# Argininosuccinate synthase (argG) in Escherichia coli

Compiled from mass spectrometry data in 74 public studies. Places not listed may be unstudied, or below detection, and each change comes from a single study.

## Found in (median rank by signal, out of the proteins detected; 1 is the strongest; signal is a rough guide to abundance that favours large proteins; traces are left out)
- cultured cells (Escherichia coli with Piromyces finnis) [#190 of 1600 (1 study)]
- cultured cells [#540 of 1700 (62 studies, middle half 180 to 780)]
- biofilm [#620 of 2100 (2 studies, 480 to 750)]
- cultured cells (Escherichia coli with Escherichia virus T7) [#710 of 2700 (1 study)]
- cultured cells (Escherichia coli with Escherichia phage hildybeyeler) [#780 of 2400 (1 study)]
- SNU-C5 cells (Homo sapiens with Escherichia coli) [#6300 of 9100 (1 study)]

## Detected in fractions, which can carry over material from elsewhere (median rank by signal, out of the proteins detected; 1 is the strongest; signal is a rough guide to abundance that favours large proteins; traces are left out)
- cultured cells, protein aggregates [#130 of 2400 (1 study)]
- cultured cells, soluble fraction [#140 of 2100 (1 study)]
- culture medium (Escherichia phage lambda with Escherichia coli) [#130 of 1500 (1 study)]
- cultured cells, soluble high molecular weight fraction [#250 of 1800 (1 study)]
- cultured cells, membrane vesicles [#250 of 1500 (1 study)]
- cultured cells, membrane vesicles, gradient fraction 8 [#320 of 2000 (1 study)]
- cultured cells, membrane vesicles, gradient fraction 10 [#240 of 1100 (1 study)]
- cultured cells, membrane vesicles, gradient fraction 7 [#380 of 2000 (1 study)]
- cultured cells, insoluble fraction [#420 of 2100 (1 study)]
- cultured cells, membranes [#440 of 2000 (1 study)]
- cultured cells, membrane vesicles, gradient fraction 11 [#460 of 1900 (1 study)]
- cultured cells, membrane vesicles, gradient fraction 6 [#500 of 2000 (1 study)]

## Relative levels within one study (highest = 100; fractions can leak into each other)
- fractions of cultured cells: membrane vesicles 100, membrane vesicles, gradient fraction 8 100, membrane vesicles, gradient fraction 7 78, membrane vesicles, gradient fraction 10 75, down to membrane vesicles, gradient fraction 3 37

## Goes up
- periplasmic hGH production (Hbp signal peptide) vs empty vector — Escherichia coli W3110 Δrha cells carrying a rhamnose-inducible expression vector, grown in LB — quantified only in Hbp-hGH (n=3)
- human serum vs RPMI medium, 2 h — Escherichia coli clinical strain B36 cells — 2× (n=6)
- early stationary phase vs exponential phase — Escherichia coli K-12 DH5α cells grown in M9LB medium — 5.1× (n=3)
- early stationary phase vs exponential phase — OOPS interphase (protein-RNA adducts) from UV-cross-linked Escherichia coli K-12 DH5α cells grown in M9LB medium — 2.1× (n=3)
- hfq deletion vs wild type — Escherichia coli K-12 MG1655 cells grown in Gutnick minimal medium and nitrogen-starved for 24 h — 2.6× (n=3)
- K4M-derived strains (cnFDH) vs K4e parent (psFDH), during mevalonate production — formatotrophic engineered Escherichia coli strains carrying a mevalonate pathway plasmid, grown on formate and glucose — 1.7× (n=4)
- K4M* strain vs K4e parental strain, during mevalonate production — engineered formatotrophic Escherichia coli K4 strains carrying the mevalonate pathway plasmid — 1.7× (n=4)
- evolved K4Me1 vs K4e parental strain, during mevalonate production — engineered formatotrophic Escherichia coli K4 strains carrying the mevalonate pathway plasmid — 1.7× (n=4)
- evolved K4Me2 vs K4e parental strain, during mevalonate production — engineered formatotrophic Escherichia coli K4 strains carrying the mevalonate pathway plasmid — 1.8× (n=4)
- argR deletion vs wild type, both in glucose — Escherichia coli BW25113 cells grown in M9 minimal medium — 4.3× (n=3)
- argR deletion vs wild type, both in glucose plus L-arginine — Escherichia coli BW25113 cells grown in M9 minimal medium — 38× (n=3)
- argR deletion vs wild type, both in glucose plus casamino acids — Escherichia coli BW25113 cells grown in M9 minimal medium — 64× (n=3)
- stationary phase (22 h) vs exponential phase (3 h) — Escherichia coli BLR(DE3) cells grown in Luria Bertani broth — 3.5× (n=5)
- 0.5 mM IPTG vs no IPTG, phaB plasmid — engineered E. coli strain MX203 cultures — 1.5× (n=3)

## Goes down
- 90 min outgrowth vs stationary phase (0 min) — Escherichia coli K-12 cells growing in LB — 1.6× (n=2)
- exponential phase vs lag phase — Escherichia coli K-12 DH5α cells grown in M9LB medium — 1.5× (n=3)
- sdsR deletion vs wild type — Escherichia coli K-12 MG1655 cells grown in Gutnick minimal medium and nitrogen-starved for 24 h — 2× (n=3)
- reduced CM-AMP1 (sub-lethal) vs untreated — Escherichia coli K-12 cultures — 1.8× (n=5)
- nitroxoline-resistant mutant M7 vs wild type — Escherichia coli ATCC 25922 grown to early stationary phase in Mueller-Hinton broth — 1.6× (n=4)
- nitroxoline-resistant mutant M10 vs wild type — Escherichia coli ATCC 25922 grown to early stationary phase in Mueller-Hinton broth — 2.1× (n=4)
- tusA deletion vs wild type — Escherichia coli BW25113 cells grown anaerobically in LB with nitrate — 1.7× (n=3)
- glucose plus L-arginine vs glucose only, wild type — Escherichia coli BW25113 cells grown in M9 minimal medium — 8.1× (n=3)
- glucose plus casamino acids vs glucose only, wild type — Escherichia coli BW25113 cells grown in M9 minimal medium — 15× (n=3)
- glucose plus L-arginine vs glucose only, strain LY177 — Escherichia coli cells grown in M9 minimal medium — 4.9× (n=3)
- glucose plus casamino acids vs glucose only, strain LY177 — Escherichia coli cells grown in M9 minimal medium — 7× (n=3)

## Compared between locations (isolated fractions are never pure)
- Tris/Triton X-100-soluble fraction vs Tris-soluble fraction — Escherichia coli K-12 MG1655 cells grown in LB to early stationary phase — quantified only in Tris-soluble (n=3)